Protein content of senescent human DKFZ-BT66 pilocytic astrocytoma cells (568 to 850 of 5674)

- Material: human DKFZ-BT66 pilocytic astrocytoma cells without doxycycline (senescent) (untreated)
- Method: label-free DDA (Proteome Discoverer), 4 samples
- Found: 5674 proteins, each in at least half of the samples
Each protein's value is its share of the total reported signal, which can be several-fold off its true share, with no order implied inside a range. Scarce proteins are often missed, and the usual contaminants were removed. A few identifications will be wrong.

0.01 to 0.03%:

| gene | protein id | protein |
| --- | --- | --- |
| ACAT1 | P24752 | Acetyl-CoA acetyltransferase, mitochondrial |
| ACO1 | P21399 | Cytoplasmic aconitate hydratase |
| ACOT9 | Q9Y305 | Acyl-coenzyme A thioesterase 9, mitochondrial |
| ACSL3 | O95573 | Fatty acid CoA ligase Acsl3 |
| ACTR1A | P61163 | Alpha-centractin |
| ACTR2 | P61160 | Actin-related protein 2 |
| ADAR | P55265 | Double-stranded RNA-specific adenosine deaminase |
| AIFM1 | O95831 | Apoptosis-inducing factor 1, mitochondrial |
| AIMP1 | Q12904 | Aminoacyl tRNA synthase complex-interacting multifunctional protein 1 |
| AK1 | P00568 | Adenylate kinase isoenzyme 1 |
| AK3 | Q9UIJ7 | GTP:AMP phosphotransferase AK3, mitochondrial |
| AKR1A1 | P14550 | Aldo-keto reductase family 1 member A1 |
| ALDH2 | P05091 | Aldehyde dehydrogenase, mitochondrial |
| ALDH3A2 | P51648 | Aldehyde dehydrogenase family 3 member A2 |
| ALDH6A1 | Q02252 | Methylmalonate-semialdehyde/malonate-semialdehyde dehydrogenase [acylating], mitochondrial |
| ALDH9A1 | P49189 | 4-trimethylaminobutyraldehyde dehydrogenase |
| ANXA4 | P09525 | Annexin A4 |
| API5 | Q9BZZ5 | Apoptosis inhibitor 5 |
| ARCN1 | P48444 | Coatomer subunit delta |
| ARHGDIA | P52565 | Rho GDP-dissociation inhibitor 1 |
| ARPC1B | O15143 | Actin-related protein 2/3 complex subunit 1B |
| ARPC2 | O15144 | Actin-related protein 2/3 complex subunit 2 |
| ARPC4 | P59998 | Actin-related protein 2/3 complex subunit 4 |
| ASNS | P08243 | Asparagine synthetase [glutamine-hydrolyzing] |
| ATAD3A | Q9NVI7 | ATPase family AAA domain-containing protein 3A |
| ATL3 | Q6DD88 | Atlastin-3 |
| ATP1B3 | P54709 | Sodium/potassium-transporting ATPase subunit beta-3 |
| ATP5F1D | P30049 | ATP synthase F(1) complex subunit delta, mitochondrial |
| ATP5MG | O75964 | ATP synthase F(0) complex subunit g, mitochondrial |
| ATP6V1A | P38606 | V-type proton ATPase catalytic subunit A |
| BANF1 | O75531 | Barrier-to-autointegration factor |
| BASP1 | P80723 | Brain acid soluble protein 1 |
| BAX | Q07812 | Apoptosis regulator BAX |
| BCLAF1 | Q9NYF8 | Bcl-2-associated transcription factor 1 |
| CAMK2D | Q13557 | Calcium/calmodulin-dependent protein kinase type II subunit delta |
| CAPG | P40121 | Macrophage-capping protein |
| CAPRIN1 | Q14444 | Caprin-1 |
| CAPZA1 | P52907 | F-actin-capping protein subunit alpha-1 |
| CAPZA2 | P47755 | F-actin-capping protein subunit alpha-2 |
| CAST | P20810 | Calpastatin |
| CCAR2 | Q8N163 | Cell cycle and apoptosis regulator protein 2 |
| CDC42 | P60953 | Cell division control protein 42 homolog |
| CEMIP | Q8WUJ3 | Cell migration-inducing and hyaluronan-binding protein |
| CNN3 | Q15417 | Calponin-3 |
| CNPY2 | Q9Y2B0 | Protein canopy homolog 2 |
| COLGALT1 | Q8NBJ5 | Procollagen galactosyltransferase 1 |
| COX6B1 | P14854 | Cytochrome c oxidase subunit 6B1 |
| CPNE3 | O75131 | Copine-3 |
| CRYZ | Q08257 | Quinone oxidoreductase |
| CSPG4 | Q6UVK1 | Chondroitin sulfate proteoglycan 4 |
| CSRP1 | P21291 | Cysteine and glycine-rich protein 1 |
| CTSA | P10619 | Lysosomal protective protein |
| CTSC | P53634 | Dipeptidyl peptidase 1 |
| CTTN | Q14247 | Src substrate cortactin |
| CUTA | O60888 | Protein CutA |
| DARS2 | Q6PI48 | Aspartate--tRNA ligase, mitochondrial |
| DBNL | Q9UJU6 | Drebrin-like protein |
| DDX21 | Q9NR30 | Nucleolar RNA helicase 2 |
| DEK | P35659 | Protein DEK |
| DHRS7 | Q9Y394 | Dehydrogenase/reductase SDR family member 7 |
| DNAJC13 | O75165 | DnaJ homolog subfamily C member 13 |
| DTYMK | P23919 | Thymidylate kinase |
| DYNC1I2 | Q13409 | Cytoplasmic dynein 1 intermediate chain 2 |
| ECH1 | Q13011 | Delta(3,5)-Delta(2,4)-dienoyl-CoA isomerase, mitochondrial |
| EFHD2 | Q96C19 | EF-hand domain-containing protein D2 |
| EHD2 | Q9NZN4 | EH domain-containing protein 2 |
| EIF2A | Q9BY44 | Eukaryotic translation initiation factor 2A |
| EIF2S1 | P05198 | Eukaryotic translation initiation factor 2 subunit 1 |
| EIF3C | Q99613 | Eukaryotic translation initiation factor 3 subunit C |
| EIF3I | Q13347 | Eukaryotic translation initiation factor 3 subunit I |
| EIF4A3 | P38919 | Eukaryotic initiation factor 4A-III |
| EIF4G2 | P78344 | Eukaryotic translation initiation factor 4 gamma 2 |
| EIF6 | P56537 | Eukaryotic translation initiation factor 6 |
| ELAVL1 | Q15717 | ELAV-like protein 1 |
| EMC1 | Q8N766 | ER membrane protein complex subunit 1 |
| EMILIN1 | Q9Y6C2 | EMILIN-1 |
| ENO2 | P09104 | Gamma-enolase |
| ENSEMBL:ENSBTAP00000018574 | ENSEMBL:ENSBTAP00000018574 | (Bos taurus) 55 kDa protein |
| ENSEMBL:ENSBTAP00000024146 | ENSEMBL:ENSBTAP00000024146 | (Bos taurus) similar to alpha-2-macroglobulin isoform 1 |
| ENSEMBL:ENSBTAP00000025008 | ENSEMBL:ENSBTAP00000025008 | (Bos taurus) hypothetical protein |
| EPB41L2 | O43491 | Band 4.1-like protein 2 |
| EPHX1 | P07099 | Epoxide hydrolase 1 |
| ERAP2 | Q6P179 | Endoplasmic reticulum aminopeptidase 2 |
| ERBIN | Q96RT1 | Erbin |
| ERH | P84090 | Enhancer of rudimentary homolog |
| ERLIN2 | O94905 | Erlin-2 |
| ERO1A | Q96HE7 | ERO1-like protein alpha |
| ETHE1 | O95571 | Persulfide dioxygenase ETHE1, mitochondrial |
| EZR | P15311 | Ezrin |
| FAM98B | Q52LJ0 | Protein FAM98B |
| FARSB | Q9NSD9 | Phenylalanine--tRNA ligase beta subunit |
| FBL | P22087 | rRNA 2'-O-methyltransferase fibrillarin |
| FKBP11 | Q9NYL4 | Peptidyl-prolyl cis-trans isomerase FKBP11 |
| FKBP1A | P62942 | Peptidyl-prolyl cis-trans isomerase FKBP1A |
| FKBP2 | P26885 | Peptidyl-prolyl cis-trans isomerase FKBP2 |
| FKBP3 | Q00688 | Peptidyl-prolyl cis-trans isomerase FKBP3 |
| FKBP4 | Q02790 | Peptidyl-prolyl cis-trans isomerase FKBP4 |
| FKBP9 | O95302 | Peptidyl-prolyl cis-trans isomerase FKBP9 |
| FXR1 | P51114 | RNA-binding protein FXR1 |
| GBA1 | P04062 | Lysosomal acid glucosylceramidase |
| GBE1 | Q04446 | 1,4-alpha-glucan-branching enzyme |
| GBF1 | Q92538 | Golgi-specific brefeldin A-resistance guanine nucleotide exchange factor 1 |
| GDI1 | P31150 | Rab GDP dissociation inhibitor alpha |
| GFPT2 | O94808 | Glutamine--fructose-6-phosphate aminotransferase [isomerizing] 2 |
| GGH | Q92820 | Gamma-glutamyl hydrolase |
| GIPC1 | O14908 | PDZ domain-containing protein GIPC1 |
| GLO1 | Q04760 | Lactoylglutathione lyase |
| GNB2 | P62879 | Guanine nucleotide-binding protein G(I)/G(S)/G(T) subunit beta-2 |
| GNS | P15586 | N-acetylglucosamine-6-sulfatase |
| GRPEL1 | Q9HAV7 | GrpE protein homolog 1, mitochondrial |
| GSTM3 | P21266 | Glutathione S-transferase Mu 3 |
| GTF3C1 | Q12789 | General transcription factor 3C polypeptide 1 |
| HMGB2 | P26583 | High mobility group protein B2 |
| HNRNPDL | O14979 | Heterogeneous nuclear ribonucleoprotein D-like |
| HNRNPUL1 | Q9BUJ2 | Heterogeneous nuclear ribonucleoprotein U-like protein 1 |
| HPCAL1 | P37235 | Hippocalcin-like protein 1 |
| HSPH1 | Q92598 | Heat shock protein 105 kDa |
| HUWE1 | Q7Z6Z7 | E3 ubiquitin-protein ligase HUWE1 |
| IARS2 | Q9NSE4 | Isoleucine--tRNA ligase, mitochondrial |
| IKBIP | Q70UQ0 | Inhibitor of nuclear factor kappa-B kinase-interacting protein |
| IL1B | P01584 | Interleukin-1 beta |
| INTS1 | Q8N201 | Integrator complex subunit 1 |
| IPO5 | O00410 | Importin-5 |
| ITGA2 | P17301 | Integrin alpha-2 |
| ITGB5 | P18084 | Integrin beta-5 |
| KHDRBS1 | Q07666 | KH domain-containing, RNA-binding, signal transduction-associated protein 1 |
| LAP3 | P28838 | Cytosol aminopeptidase |
| LETM1 | O95202 | Mitochondrial proton/calcium exchanger protein |
| LRPAP1 | P30533 | Alpha-2-macroglobulin receptor-associated protein |
| LRRC59 | Q96AG4 | Leucine-rich repeat-containing protein 59 |
| LTA4H | P09960 | Leukotriene A-4 hydrolase |
| MACF1 | Q9UPN3 | Microtubule-actin cross-linking factor 1, isoforms 1/2/3/4/5 |
| MAPRE1 | Q15691 | Microtubule-associated protein RP/EB family member 1 |
| MARCKS | P29966 | Myristoylated alanine-rich C-kinase substrate |
| MAT2A | P31153 | S-adenosylmethionine synthase isoform type-2 |
| MCAM | P43121 | Cell surface glycoprotein MUC18 |
| MCM3 | P25205 | DNA replication licensing factor MCM3 |
| MCM4 | P33991 | DNA replication licensing factor MCM4 |
| MCM6 | Q14566 | DNA replication licensing factor MCM6 |
| MCM7 | P33993 | DNA replication licensing factor MCM7 |
| METTL3 | Q86U44 | N(6)-adenosine-methyltransferase catalytic subunit METTL3 |
| MFGE8 | Q08431 | Lactadherin |
| MRPL43 | Q8N983 | Large ribosomal subunit protein mL43 |
| MRPS27 | Q92552 | Small ribosomal subunit protein mS27 |
| MT-CO2 | P00403 | Cytochrome c oxidase subunit 2 |
| MT2A | P02795 | Metallothionein-2 |
| MTCH2 | Q9Y6C9 | Mitochondrial carrier homolog 2 |
| MTDH | Q86UE4 | Protein LYRIC |
| MYDGF | Q969H8 | Myeloid-derived growth factor |
| MYLK | Q15746 | Myosin light chain kinase, smooth muscle |
| NACA | Q13765 | Nascent polypeptide-associated complex subunit alpha |
| NAP1L1 | P55209 | Nucleosome assembly protein 1-like 1 |
| NDUFAB1 | O14561 | Acyl carrier protein, mitochondrial |
| NDUFB10 | O96000 | NADH dehydrogenase [ubiquinone] 1 beta subcomplex subunit 10 |
| NDUFV1 | P49821 | NADH dehydrogenase [ubiquinone] flavoprotein 1, mitochondrial |
| NFKB2 | Q00653 | Nuclear factor NF-kappa-B p100 subunit |
| NPC2 | P61916 | NPC intracellular cholesterol transporter 2 |
| NPEPPS | P55786 | Puromycin-sensitive aminopeptidase |
| NSFL1C | Q9UNZ2 | NSFL1 cofactor p47 |
| NUP93 | Q8N1F7 | Nuclear pore complex protein Nup93 |
| OPA1 | O60313 | Dynamin-like GTPase OPA1, mitochondrial |
| OXCT1 | P55809 | Succinyl-CoA:3-ketoacid coenzyme A transferase 1, mitochondrial |
| PAK2 | Q13177 | Serine/threonine-protein kinase PAK 2 |
| PALM2AKAP2 | Q9Y2D5 | PALM2-AKAP2 fusion protein |
| PBXIP1 | Q96AQ6 | Pre-B-cell leukemia transcription factor-interacting protein 1 |
| PCYOX1 | Q9UHG3 | Prenylcysteine oxidase 1 |
| PDCD6IP | Q8WUM4 | Programmed cell death 6-interacting protein |
| PDHA1 | P08559 | Pyruvate dehydrogenase E1 component subunit alpha, somatic form, mitochondrial |
| PDIA5 | Q14554 | Protein disulfide-isomerase A5 |
| PFKP | Q01813 | ATP-dependent 6-phosphofructokinase, platelet type |
| PGAM5 | Q96HS1 | Serine/threonine-protein phosphatase PGAM5, mitochondrial |
| PGRMC2 | O15173 | Membrane-associated progesterone receptor component 2 |
| PHGDH | O43175 | D-3-phosphoglycerate dehydrogenase |
| PLD3 | Q8IV08 | 5'-3' exonuclease PLD3 |
| PLP2 | Q04941 | Proteolipid protein 2 |
| PLS3 | P13797 | Plastin-3 |
| PML | P29590 | Protein PML |
| PPA1 | Q15181 | Inorganic pyrophosphatase |
| PPL | O60437 | Periplakin |
| PPP3CA | Q08209 | Protein phosphatase 3 catalytic subunit alpha |
| PRKACA | P17612 | cAMP-dependent protein kinase catalytic subunit alpha |
| PSIP1 | O75475 | PC4 and SFRS1-interacting protein |
| PSMA1 | P25786 | Proteasome subunit alpha type-1 |
| PSMA3 | P25788 | Proteasome subunit alpha type-3 |
| PSMA5 | P28066 | Proteasome subunit alpha type-5 |
| PSMA6 | P60900 | Proteasome subunit alpha type-6 |
| PSMB1 | P20618 | Proteasome subunit beta type-1 |
| PSMC1 | P62191 | 26S proteasome regulatory subunit 4 |
| PSMC3 | P17980 | 26S proteasome regulatory subunit 6A |
| PSMC4 | P43686 | 26S proteasome regulatory subunit 6B |
| PSMC6 | P62333 | 26S proteasome regulatory subunit 10B |
| PSMD1 | Q99460 | 26S proteasome non-ATPase regulatory subunit 1 |
| PSMD11 | O00231 | 26S proteasome non-ATPase regulatory subunit 11 |
| PSMD3 | O43242 | 26S proteasome non-ATPase regulatory subunit 3 |
| PTGES | O14684 | Prostaglandin E synthase |
| PTGES3 | Q15185 | Prostaglandin E synthase 3 |
| QKI | Q96PU8 | KH domain-containing RNA-binding protein QKI |
| RAB2A | P61019 | Ras-related protein Rab-2A |
| RAC1 | P63000 | Ras-related C3 botulinum toxin substrate 1 |
| RALY | Q9UKM9 | RNA-binding protein Raly |
| RANBP1 | P43487 | Ran-specific GTPase-activating protein |
| RAP1B | P61224 | Ras-related protein Rap-1b |
| RBBP7 | Q16576 | Histone-binding protein RBBP7 |
| RCC1 | P18754 | Regulator of chromosome condensation |
| RNH1 | P13489 | Ribonuclease inhibitor |
| RPA1 | P27694 | Replication protein A 70 kDa DNA-binding subunit |
| RPL15 | P61313 | Large ribosomal subunit protein eL15 |
| RPL18A | Q02543 | Large ribosomal subunit protein eL20 |
| RPL22 | P35268 | Large ribosomal subunit protein eL22 |
| RPL27 | P61353 | Large ribosomal subunit protein eL27 |
| RPL27A | P46776 | Large ribosomal subunit protein uL15 |
| RPL30 | P62888 | Large ribosomal subunit protein eL30 |
| RPL32 | P62910 | Large ribosomal subunit protein eL32 |
| RPL8 | P62917 | Large ribosomal subunit protein uL2 |
| RPL9 | P32969 | Large ribosomal subunit protein uL6 |
| RPS10 | P46783 | Small ribosomal subunit protein eS10 |
| RPS17 | P08708 | Small ribosomal subunit protein eS17 |
| RPS28 | P62857 | Small ribosomal subunit protein eS28 |
| SAFB | Q15424 | Scaffold attachment factor B1 |
| SAMHD1 | Q9Y3Z3 | Deoxynucleoside triphosphate triphosphohydrolase SAMHD1 |
| SCARB2 | Q14108 | Lysosome membrane protein 2 |
| SCP2 | P22307 | Sterol carrier protein 2 |
| SEC13 | P55735 | Protein SEC13 homolog |
| SEC24C | P53992 | Protein transport protein Sec24C |
| SEC61A1 | P61619 | Protein transport protein Sec61 subunit alpha isoform 1 |
| SEPTIN7 | Q16181 | Septin-7 |
| SEPTIN9 | Q9UHD8 | Septin-9 |
| SERBP1 | Q8NC51 | SERPINE1 mRNA-binding protein 1 |
| SKIC2 | Q15477 | Superkiller complex protein 2 |
| SLC25A12 | O75746 | Electrogenic aspartate/glutamate antiporter SLC25A12, mitochondrial |
| SMC1A | Q14683 | Structural maintenance of chromosomes protein 1A |
| SMC3 | Q9UQE7 | Structural maintenance of chromosomes protein 3 |
| SNRNP70 | P08621 | U1 small nuclear ribonucleoprotein 70 kDa |
| SNRPB | P14678 | Small nuclear ribonucleoprotein-associated proteins B and B' |
| SNRPD3 | P62318 | Small nuclear ribonucleoprotein Sm D3 |
| SNTB1 | Q13884 | Beta-1-syntrophin |
| SNU13 | P55769 | NHP2-like protein 1 |
| SOD1 | P00441 | Superoxide dismutase [Cu-Zn] |
| SPARC | P09486 | SPARC |
| SRP14 | P37108 | Signal recognition particle 14 kDa protein |
| SRP72 | O76094 | Signal recognition particle subunit SRP72 |
| SRPRB | Q9Y5M8 | Signal recognition particle receptor subunit beta |
| SRSF3 | P84103 | Serine/arginine-rich splicing factor 3 |
| SRSF4 | Q08170 | Serine/arginine-rich splicing factor 4 |
| SSBP1 | Q04837 | Single-stranded DNA-binding protein, mitochondrial |
| SSR4 | P51571 | Translocon-associated protein subunit delta |
| SSRP1 | Q08945 | FACT complex subunit SSRP1 |
| ST13 | P50502 | Hsc70-interacting protein |
| STAT1 | P42224 | Signal transducer and activator of transcription 1-alpha/beta |
| STBD1 | O95210 | Starch-binding domain-containing protein 1 |
| STX4 | Q12846 | Syntaxin-4 |
| TBCA | O75347 | Tubulin-specific chaperone A |
| THRAP3 | Q9Y2W1 | Thyroid hormone receptor-associated protein 3 |
| THY1 | P04216 | Thy-1 membrane glycoprotein |
| TIMP1 | P01033 | Metalloproteinase inhibitor 1 |
| TJP1 | Q07157 | Tight junction protein 1 |
| TMED2 | Q15363 | Transmembrane emp24 domain-containing protein 2 |
| TMED4 | Q7Z7H5 | Transmembrane emp24 domain-containing protein 4 |
| TMED7 | Q9Y3B3 | Transmembrane emp24 domain-containing protein 7 |
| TMED9 | Q9BVK6 | Transmembrane emp24 domain-containing protein 9 |
| TMEM43 | Q9BTV4 | Transmembrane protein 43 |
| TMSB10 | P63313 | Thymosin beta-10 |
| TNKS1BP1 | Q9C0C2 | 182 kDa tankyrase-1-binding protein |
| TNPO1 | Q92973 | Transportin-1 |
| TOMM40 | O96008 | Mitochondrial import receptor subunit TOM40 homolog |
| TOR1AIP1 | Q5JTV8 | Torsin-1A-interacting protein 1 |
| TPD52L2 | O43399 | Tumor protein D54 |
| TPP2 | P29144 | Tripeptidyl-peptidase 2 |
| TPT1 | P13693 | Translationally-controlled tumor protein |
| TUBA1C | Q9BQE3 | Tubulin alpha-1C chain |
| TXNRD1 | Q16881 | Thioredoxin reductase 1, cytoplasmic |
| TYMP | P19971 | Thymidine phosphorylase |
| U2AF2 | P26368 | Splicing factor U2AF 65 kDa subunit |
| UAP1 | Q16222 | UDP-N-acetylhexosamine pyrophosphorylase |
| UBA2 | Q9UBT2 | SUMO-activating enzyme subunit 2 |
| UBAP2L | Q14157 | Ubiquitin-associated protein 2-like |
| UPF1 | Q92900 | Regulator of nonsense transcripts 1 |
| UQCRB | P14927 | Cytochrome b-c1 complex subunit 7 |
| USO1 | O60763 | General vesicular transport factor p115 |
| USP7 | Q93009 | Ubiquitin carboxyl-terminal hydrolase 7 |
| YARS1 | P54577 | Tyrosine--tRNA ligase, cytoplasmic |
| YWHAG | P61981 | 14-3-3 protein gamma |
| ZYX | Q15942 | Zyxin |